== GPM6B – Glycoprotein M6B in Macaca fascicularis ==

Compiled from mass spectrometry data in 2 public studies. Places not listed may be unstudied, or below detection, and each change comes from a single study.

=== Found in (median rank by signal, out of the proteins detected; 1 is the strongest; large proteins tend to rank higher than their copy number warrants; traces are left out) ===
cerebral cortex [no. 410 of 5300 (1 study)]
spinal cord [no. 670 of 5200 (1 study)]

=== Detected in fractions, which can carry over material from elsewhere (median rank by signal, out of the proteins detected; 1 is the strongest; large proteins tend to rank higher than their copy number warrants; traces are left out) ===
cerebral cortex, synaptosomes [no. 180 of 7900 (1 study)]